**AAA-ATPase-like domain-containing protein (BT_2553) in Bacteroides thetaiotaomicron**

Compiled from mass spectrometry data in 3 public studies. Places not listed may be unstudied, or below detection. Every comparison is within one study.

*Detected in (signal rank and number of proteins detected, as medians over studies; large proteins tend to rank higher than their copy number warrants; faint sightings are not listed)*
cultured cells; no. 770 of 1700 (2 studies, 590 to 960)
cultured cells (Bacteroides thetaiotaomicron with Agathobacter rectalis); no. 850 of 2000 (1 study)

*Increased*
whole cells of Bacteroides thetaiotaomicron VPI-5482 | BT1221 (G6PDH) deletion vs wild type | 2.2x (n=6)
whole cells of Bacteroides thetaiotaomicron VPI-5482 | rokA (glucokinase) deletion vs wild type | 1.8x (n=5)